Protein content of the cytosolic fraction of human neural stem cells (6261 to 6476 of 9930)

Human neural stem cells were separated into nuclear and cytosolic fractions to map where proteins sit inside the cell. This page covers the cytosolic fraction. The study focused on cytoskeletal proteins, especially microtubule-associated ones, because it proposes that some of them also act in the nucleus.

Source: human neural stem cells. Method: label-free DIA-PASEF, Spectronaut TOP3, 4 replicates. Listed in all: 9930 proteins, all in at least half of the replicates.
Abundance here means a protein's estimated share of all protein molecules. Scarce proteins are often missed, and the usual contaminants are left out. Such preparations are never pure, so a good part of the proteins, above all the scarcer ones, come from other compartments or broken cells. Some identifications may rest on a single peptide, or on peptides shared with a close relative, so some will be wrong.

LMNA (Prelamin-A/C): 16 ppm, usual location: nucleus and nucleoplasm; ALG12 (Dol-P-Man:Man(7)GlcNAc(2)-PP-Dol alpha-1,6-mannosyltransferase): 16 ppm, usual location: endoplasmic reticulum; PARP2 (Poly [ADP-ribose] polymerase 2): 16 ppm, usual location: nucleus and chromosome; PIK3R2 (Phosphatidylinositol 3-kinase regulatory subunit beta): 16 ppm; POLG2 (DNA polymerase subunit gamma-2): 16 ppm, usual location: mitochondrion; RFK (Riboflavin kinase): 16 ppm, usual location: cytoplasm; FAM32A (Protein FAM32A): 16 ppm, usual location: nucleus; NIPA1 (Magnesium transporter NIPA1): 16 ppm, usual location: cell membrane and early endosome; SHOC1 (Protein shortage in chiasmata 1 ortholog): 16 ppm, usual location: chromosome; FBXO11 (F-box only protein 11): 16 ppm, usual location: nucleus and chromosome; IRS2 (Insulin receptor substrate 2): 16 ppm, usual location: cytoplasm and cytosol; MCEE (Methylmalonyl-CoA epimerase, mitochondrial): 16 ppm, usual location: mitochondrion; CPE (Carboxypeptidase E): 16 ppm, usual location: cytoplasmic vesicle and secretory vesicle; NFATC3 (Nuclear factor of activated T-cells, cytoplasmic 3): 16 ppm, usual location: cytoplasm and nucleus; TADA3 (Transcriptional adapter 3): 16 ppm, usual location: nucleus; DECR2 (Peroxisomal 2,4-dienoyl-CoA reductase [(3E)-enoyl-CoA-producing]): 16 ppm, usual location: peroxisome; CHKA (Choline kinase alpha): 16 ppm, usual location: cytoplasm and cytosol.
CCDC92 (Coiled-coil domain-containing protein 92): 16 ppm, usual location: cytoplasm and cytoskeleton; TECTA (Alpha-tectorin): 16 ppm, detected in 3 of 4, usual location: cell membrane and secreted; BAZ1B (Tyrosine-protein kinase BAZ1B): 16 ppm, usual location: nucleus; ENTPD6 (Ectonucleoside triphosphate diphosphohydrolase 6): 16 ppm, usual location: Golgi and secreted; GPRIN1 (G protein-regulated inducer of neurite outgrowth 1): 16 ppm, usual location: cell membrane and cell projection; AKAP11 (A-kinase anchor protein 11): 16 ppm, usual location: cytoplasm and cytoskeleton; ABCD4 (Lysosomal cobalamin transporter ABCD4): 16 ppm, usual location: endoplasmic reticulum and lysosome; TMEM181 (Transmembrane protein 181): 16 ppm, usual location: membrane; CASP9 (Caspase-9): 16 ppm; CLDN3 (Claudin-3): 16 ppm, usual location: cell junction and tight junction; ATXN1L (Ataxin-1-like): 16 ppm, usual location: nucleus and cell projection; WNT8B (Protein Wnt-8b): 16 ppm, detected in 3 of 4, usual location: secreted and extracellular space; EPB41L1 (Band 4.1-like protein 1): 16 ppm, usual location: cytoplasm and cytoskeleton; MLF1 (Myeloid leukemia factor 1): 16 ppm, usual location: cytoplasm and nucleus; MSANTD2 (Myb/SANT-like DNA-binding domain-containing protein 2): 16 ppm; TIMM8B (Mitochondrial import inner membrane translocase subunit Tim8 B): 16 ppm, usual location: mitochondrion; KLHDC2 (Kelch domain-containing protein 2): 16 ppm, usual location: nucleus.
PJA1 (E3 ubiquitin-protein ligase Praja-1): 16 ppm; PARP4 (Protein mono-ADP-ribosyltransferase PARP4): 16 ppm, usual location: cytoplasm and nucleus; POMGNT1 (Protein O-linked-mannose beta-1,2-N-acetylglucosaminyltransferase 1): 16 ppm, usual location: Golgi; MIF4GD (MIF4G domain-containing protein): 16 ppm, usual location: cytoplasm and nucleus; GFOD2 (Glucose-fructose oxidoreductase domain-containing protein 2): 16 ppm, usual location: secreted and extracellular space; LRRC58 (Leucine-rich repeat-containing protein 58): 16 ppm; SLC44A1 (Choline transporter-like protein 1): 16 ppm, usual location: cell membrane and mitochondrion; MAP4K2 (Mitogen-activated protein kinase kinase kinase kinase 2): 16 ppm, usual location: cytoplasm and basolateral cell membrane; TRAPPC6A (Trafficking protein particle complex subunit 6A): 16 ppm, usual location: Golgi and endoplasmic reticulum; STK35 (Serine/threonine-protein kinase 35): 16 ppm, usual location: nucleus and nucleolus; FBLIM1 (Filamin-binding LIM protein 1): 16 ppm, usual location: cell junction and focal adhesion; PLBD1 (Phospholipase B-like 1): 16 ppm, usual location: lysosome; MAP6 (Microtubule-associated protein 6): 16 ppm, usual location: cytoplasm and cytoskeleton; HVCN1 (Voltage-gated hydrogen channel 1): 16 ppm, usual location: cell membrane and apical cell membrane; DDX59 (Probable ATP-dependent RNA helicase DDX59): 16 ppm, usual location: cytoplasm and nucleus; ZNF669 (Zinc finger protein 669): 16 ppm, usual location: nucleus; TCEAL4 (Transcription elongation factor A protein-like 4): 16 ppm, usual location: nucleus.
COX6B1 (Cytochrome c oxidase subunit 6B1): 16 ppm, usual location: mitochondrion; CIB1 (Calcium and integrin-binding protein 1): 16 ppm, usual location: membrane and cell membrane; PAIP2 (Polyadenylate-binding protein-interacting protein 2): 16 ppm, usual location: cytoplasm; PNMA8A (Paraneoplastic antigen-like protein 8A): 16 ppm; CENPO (Centromere protein O): 16 ppm, usual location: nucleus and chromosome; BRD9 (Bromodomain-containing protein 9): 16 ppm, usual location: nucleus; RBKS (Ribokinase): 16 ppm, usual location: cytoplasm and nucleus; GLUD2 (Glutamate dehydrogenase 2, mitochondrial): 16 ppm, usual location: mitochondrion; FANCL (E3 ubiquitin-protein ligase FANCL): 16 ppm, usual location: cytoplasm and nucleus; SIPA1L2 (Signal-induced proliferation-associated 1-like protein 2): 16 ppm; RBM45 (RNA-binding protein 45): 16 ppm, usual location: cytoplasm and nucleus; RAB27A (Ras-related protein Rab-27A): 16 ppm, usual location: membrane and melanosome; FBXW9 (F-box/WD repeat-containing protein 9): 16 ppm; CHURC1 (Protein Churchill): 16 ppm; BLOC1S6 (Biogenesis of lysosome-related organelles complex 1 subunit 6): 16 ppm, usual location: cytoplasm and membrane; VMA12 (Vacuolar ATPase assembly protein VMA12): 16 ppm, usual location: cytoplasmic vesicle and copi-coated vesicle membrane; SMTN (Smoothelin): 16 ppm, usual location: cytoplasm and cytoskeleton.
MED13L (Mediator of RNA polymerase II transcription subunit 13-like): 16 ppm, usual location: nucleus; TJP3 (Tight junction protein ZO-3): 16 ppm, usual location: cell membrane and cell junction; SLC43A2 (Large neutral amino acids transporter small subunit 4): 16 ppm, usual location: cell membrane and basolateral cell membrane; TRIM13 (E3 ubiquitin-protein ligase TRIM13): 16 ppm, usual location: endoplasmic reticulum; BDP1 (Transcription factor TFIIIB component B'' homolog): 16 ppm, usual location: nucleus; PPP2R3C (Serine/threonine-protein phosphatase 2A regulatory subunit B'' subunit gamma): 16 ppm, usual location: nucleus and cytoplasm; ZBTB8OS (Protein archease): 16 ppm; CDC7 (Cell division cycle 7-related protein kinase): 16 ppm, usual location: nucleus; IFITM2 (Interferon-induced transmembrane protein 2): 16 ppm, usual location: cell membrane and lysosome; NUDT4B (Diphosphoinositol polyphosphate phosphohydrolase NUDT4B): 16 ppm, usual location: cytoplasm; CCND2 (G1/S-specific cyclin-D2): 16 ppm, usual location: nucleus and cytoplasm; PI4KB (Phosphatidylinositol 4-kinase beta): 16 ppm, usual location: endomembrane system and mitochondrion; RPUSD3 (Mitochondrial mRNA pseudouridine synthase RPUSD3): 16 ppm, usual location: mitochondrion; LIMD1 (LIM domain-containing protein 1): 16 ppm, usual location: cytoplasm and nucleus; RIPK2 (Receptor-interacting serine/threonine-protein kinase 2): 16 ppm, usual location: cytoplasm and cell membrane; PECR (Peroxisomal trans-2-enoyl-CoA reductase): 16 ppm, usual location: peroxisome; ZFYVE21 (Zinc finger FYVE domain-containing protein 21): 16 ppm, usual location: cell junction and focal adhesion.
SH3GL2 (Endophilin-A1): 16 ppm, usual location: cytoplasm and membrane; AMDHD2 (N-acetylglucosamine-6-phosphate deacetylase): 16 ppm; ENOSF1 (Mitochondrial enolase superfamily member 1): 16 ppm, usual location: mitochondrion; CMIP (C-Maf-inducing protein): 16 ppm, usual location: nucleus and cytoplasm; DOP1B (Protein DOP1B): 16 ppm, usual location: early endosome membrane and Golgi; FOLR1 (Folate receptor alpha): 16 ppm, usual location: cell membrane and apical cell membrane; ZNF749 (Zinc finger protein 749): 16 ppm, usual location: nucleus; PHC1 (Polyhomeotic-like protein 1): 16 ppm, usual location: nucleus; BMP7 (Bone morphogenetic protein 7): 16 ppm, usual location: secreted; MYL4 (Myosin light chain 4): 16 ppm; HOOK1 (Protein Hook homolog 1): 16 ppm, usual location: cytoplasm and cytoskeleton; PEDS1 (Plasmanylethanolamine desaturase 1): 16 ppm, usual location: endoplasmic reticulum; NUS1 (Dehydrodolichyl diphosphate synthase complex subunit NUS1): 15 ppm, usual location: endoplasmic reticulum; PEX1 (Peroxisomal ATPase PEX1): 15 ppm, usual location: cytoplasm and cytosol; DRAM2 (DNA damage-regulated autophagy modulator protein 2): 15 ppm, usual location: lysosome and photoreceptor inner segment; SLC38A1 (Sodium-coupled neutral amino acid symporter 1): 15 ppm, usual location: cell membrane; PLD2 (Phospholipase D2): 15 ppm, usual location: cell membrane.
C2orf76 (UPF0538 protein C2orf76): 15 ppm; TTC7A (Tetratricopeptide repeat protein 7A): 15 ppm, usual location: cytoplasm and cell membrane; RAB39B (Ras-related protein Rab-39B): 15 ppm, usual location: cell membrane and cytoplasmic vesicle membrane; AFG1L (AFG1-like ATPase): 15 ppm, usual location: mitochondrion; LIPT2 (Octanoyl-[acyl-carrier-protein]:protein N-octanoyltransferase LIPT2, mitochondrial): 15 ppm, usual location: mitochondrion; CLIP3 (CAP-Gly domain-containing linker protein 3): 15 ppm, usual location: cell membrane and cytoplasm; SP3 (Transcription factor Sp3): 15 ppm, usual location: nucleus and pml body; P4HTM (Transmembrane prolyl 4-hydroxylase): 15 ppm, usual location: endoplasmic reticulum; SPR (Sepiapterin reductase): 15 ppm, usual location: cytoplasm; KXD1 (KxDL motif-containing protein 1): 15 ppm, usual location: lysosome; POLR3GL (DNA-directed RNA polymerase III subunit RPC7-like): 15 ppm, usual location: nucleus; EGFR (Epidermal growth factor receptor): 15 ppm, usual location: cell membrane and endoplasmic reticulum; ZFP62 (Zinc finger protein 62 homolog): 15 ppm, usual location: nucleus; STK10 (Serine/threonine-protein kinase 10): 15 ppm, usual location: cell membrane; SPON1 (Spondin-1): 15 ppm, usual location: secreted and extracellular space; FN1 (Fibronectin): 15 ppm, usual location: secreted and extracellular space; LIPE (Hormone-sensitive lipase): 15 ppm, usual location: cell membrane and membrane.
TRMU (Mitochondrial tRNA-specific 2-thiouridylase 1): 15 ppm, usual location: mitochondrion; CCNH (Cyclin-H): 15 ppm, usual location: nucleus; RAD18 (E3 ubiquitin-protein ligase RAD18): 15 ppm, usual location: nucleus and cytoplasm; RNF113A (E3 ubiquitin-protein ligase RNF113A): 15 ppm, usual location: nucleus; RAB3A (Ras-related protein Rab-3A): 15 ppm, usual location: cytoplasm and cytosol; INAVA (Innate immunity activator protein): 15 ppm, usual location: nucleus and cytoplasm; RNF187 (E3 ubiquitin-protein ligase RNF187): 15 ppm, usual location: cytoplasm and nucleus; RRAGC (Ras-related GTP-binding protein C): 15 ppm, usual location: cytoplasm and nucleus; ATRIP (ATR-interacting protein): 15 ppm, usual location: nucleus; CLSTN1 (Calsyntenin-1): 15 ppm, usual location: postsynaptic cell membrane and endoplasmic reticulum; KBTBD2 (Kelch repeat and BTB domain-containing protein 2): 15 ppm; FYN (Tyrosine-protein kinase Fyn): 15 ppm, usual location: cytoplasm and nucleus; LAGE3 (EKC/KEOPS complex subunit LAGE3): 15 ppm, usual location: cytoplasm and nucleus; DGKZ (Diacylglycerol kinase zeta): 15 ppm, usual location: nucleus and cytoplasm; POLR2J (DNA-directed RNA polymerase II subunit RPB11-a): 15 ppm, usual location: nucleus; FRY (Protein furry homolog): 15 ppm, usual location: cytoplasm and cytoskeleton; FKRP (Ribitol 5-phosphate transferase FKRP): 15 ppm, usual location: Golgi and secreted.
CCP110 (Centriolar coiled-coil protein of 110 kDa): 15 ppm, usual location: cytoplasm and cytoskeleton; PLEKHG4B (Pleckstrin homology domain-containing family G member 4B): 15 ppm, usual location: basal cell membrane and cell junction; ANTXR2 (Anthrax toxin receptor 2): 15 ppm, usual location: cell membrane and endoplasmic reticulum; BLOC1S5 (Biogenesis of lysosome-related organelles complex 1 subunit 5): 15 ppm; ARHGEF18 (Rho guanine nucleotide exchange factor 18): 15 ppm, usual location: cytoplasm and cytoskeleton; CIZ1 (Cip1-interacting zinc finger protein): 15 ppm, usual location: nucleus; SLC52A2 (Solute carrier family 52, riboflavin transporter, member 2): 15 ppm, usual location: cell membrane; DIS3L (DIS3-like exonuclease 1): 15 ppm, usual location: cytoplasm; TM2D1 (TM2 domain-containing protein 1): 15 ppm, detected in 3 of 4, usual location: membrane; GPRC5C (G-protein coupled receptor family C group 5 member C): 15 ppm, usual location: cell membrane and cytoplasmic vesicle membrane; TBC1D22A (TBC1 domain family member 22A): 15 ppm; DET1 (DET1 homolog): 15 ppm, usual location: nucleus; C6orf89 (Bombesin receptor-activated protein C6orf89): 15 ppm, usual location: Golgi and midbody; PDSS2 (All trans-polyprenyl-diphosphate synthase PDSS2): 15 ppm, usual location: mitochondrion; PTTG1 (Securin): 15 ppm, usual location: cytoplasm and nucleus; RING1 (E3 ubiquitin-protein ligase RING1): 15 ppm, usual location: nucleus; CORO2A (Coronin-2A): 15 ppm.
MARVELD1 (MARVEL domain-containing protein 1): 15 ppm, usual location: cell membrane and cytoplasm; STARD10 (START domain-containing protein 10): 15 ppm, usual location: cell projection and cilium; ISY1 (Pre-mRNA-splicing factor ISY1 homolog): 15 ppm, usual location: nucleus; PWWP3A (PWWP domain-containing DNA repair factor 3A): 15 ppm, usual location: nucleus; TRIM32 (E3 ubiquitin-protein ligase TRIM32): 15 ppm, usual location: cytoplasm and mitochondrion; GIMAP7 (GTPase IMAP family member 7): 15 ppm, detected in 3 of 4, usual location: lipid droplet and cytoplasm; LRWD1 (Leucine-rich repeat and WD repeat-containing protein 1): 15 ppm, usual location: nucleus and chromosome; DCAF16 (DDB1- and CUL4-associated factor 16): 15 ppm, usual location: nucleus; SIX5 (Homeobox protein SIX5): 15 ppm, usual location: cytoplasm and nucleus; NDUFB2 (NADH dehydrogenase [ubiquinone] 1 beta subcomplex subunit 2, mitochondrial): 15 ppm, usual location: mitochondrion; AZI2 (5-azacytidine-induced protein 2): 15 ppm, usual location: cytoplasm; CYBRD1 (Plasma membrane ascorbate-dependent reductase CYBRD1): 15 ppm, usual location: cell membrane and apical cell membrane; LONP2 (Lon protease homolog 2, peroxisomal): 15 ppm, usual location: peroxisome; ADGRA3 (Adhesion G protein-coupled receptor A3): 15 ppm, usual location: membrane; OFD1 (Centriole and centriolar satellite protein OFD1): 15 ppm, usual location: cytoplasm and cytoskeleton; FBH1 (F-box DNA helicase 1): 15 ppm, usual location: nucleus and chromosome; CLN6 (Ceroid-lipofuscinosis neuronal protein 6): 15 ppm, usual location: endoplasmic reticulum.
ATRX (Transcriptional regulator ATRX): 15 ppm, usual location: nucleus and chromosome; PSMB11 (Proteasome subunit beta type-11): 15 ppm, usual location: cytoplasm and nucleus; KCMF1 (E3 ubiquitin-protein ligase KCMF1): 15 ppm, usual location: cytoplasm and late endosome; ATG16L1 (Autophagy-related protein 16-1): 15 ppm, usual location: cytoplasm and preautophagosomal structure membrane; SCNM1 (Sodium channel modifier 1): 15 ppm, usual location: nucleus and nucleoplasm; ACADS (Short-chain specific acyl-CoA dehydrogenase, mitochondrial): 15 ppm, usual location: mitochondrion; CREB1 (Cyclic AMP-responsive element-binding protein 1): 15 ppm, usual location: nucleus; CSTPP1 (Centriolar satellite-associated tubulin polyglutamylase complex regulator 1): 15 ppm, usual location: cytoplasm and cytoskeleton; CCDC77 (Coiled-coil domain-containing protein 77): 15 ppm; ELP6 (Elongator complex protein 6): 15 ppm, usual location: cytoplasm and nucleus; WIPF3 (WAS/WASL-interacting protein family member 3): 15 ppm, usual location: cytoplasm; SLC39A3 (Zinc transporter ZIP3): 15 ppm, usual location: cell membrane and apical cell membrane; SAV1 (Protein salvador homolog 1): 15 ppm, usual location: nucleus and cytoplasm; GARRE1 (Granule associated Rac and RHOG effector protein 1): 15 ppm, usual location: cytoplasm and p-body; MIS18A (Protein Mis18-alpha): 15 ppm, usual location: nucleus and chromosome; WLS (Protein wntless homolog): 15 ppm, usual location: Golgi and cytoplasmic vesicle membrane; ATF6 (Cyclic AMP-dependent transcription factor ATF-6 alpha): 15 ppm, usual location: endoplasmic reticulum and Golgi.
BRD3 (Bromodomain-containing protein 3): 15 ppm, usual location: nucleus and chromosome; PUS10 (tRNA pseudouridine synthase Pus10): 15 ppm, usual location: nucleus and cytoplasm; SLC30A5 (Proton-coupled zinc antiporter SLC30A5): 15 ppm, usual location: Golgi and cytoplasmic vesicle; SP2 (Transcription factor Sp2): 15 ppm, usual location: nucleus; RHBDD3 (Rhomboid domain-containing protein 3): 15 ppm, usual location: membrane; OTX1 (Homeobox protein OTX1): 15 ppm, detected in 3 of 4, usual location: nucleus; ANGPTL2 (Angiopoietin-related protein 2): 15 ppm, usual location: secreted; FAM117B (Protein FAM117B): 15 ppm; EHD3 (EH domain-containing protein 3): 15 ppm, usual location: recycling endosome membrane and cell membrane; ADAM15 (Disintegrin and metalloproteinase domain-containing protein 15): 15 ppm, usual location: endomembrane system and cell junction; MEAF6 (Chromatin modification-related protein MEAF6): 15 ppm, usual location: nucleus and nucleolus; CCNF (Cyclin-F): 15 ppm, usual location: nucleus and cytoplasm; TSPYL4 (Testis-specific Y-encoded-like protein 4): 15 ppm; GALNT11 (Polypeptide N-acetylgalactosaminyltransferase 11): 15 ppm, usual location: Golgi; STIM2 (Stromal interaction molecule 2): 15 ppm, usual location: endoplasmic reticulum; SPIN1 (Spindlin-1): 15 ppm, usual location: nucleus and nucleolus; PLEKHO1 (Pleckstrin homology domain-containing family O member 1): 15 ppm, usual location: cell membrane and nucleus.
FAM200C (Protein FAM200C): 15 ppm; DOLK (Dolichol kinase): 15 ppm, usual location: endoplasmic reticulum; TPD52L1 (Tumor protein D53): 15 ppm; RTN4IP1 (NAD(P)H oxidoreductase RTN4IP1, mitochondrial): 15 ppm, usual location: mitochondrion; NOCT (Nocturnin): 15 ppm, usual location: cytoplasm and nucleus; ZNF460 (Zinc finger protein 460): 15 ppm, usual location: nucleus; TMEM164 (Transmembrane protein 164): 15 ppm, usual location: membrane; PLPPR3 (Phospholipid phosphatase-related protein type 3): 15 ppm, usual location: membrane; CTNND2 (Catenin delta-2): 15 ppm, usual location: nucleus and cell junction; RASAL2 (Ras GTPase-activating protein nGAP): 15 ppm; ADCK5 (Uncharacterized aarF domain-containing protein kinase 5): 15 ppm, usual location: membrane; CHD9 (Chromodomain-helicase-DNA-binding protein 9): 15 ppm, usual location: cytoplasm and nucleus.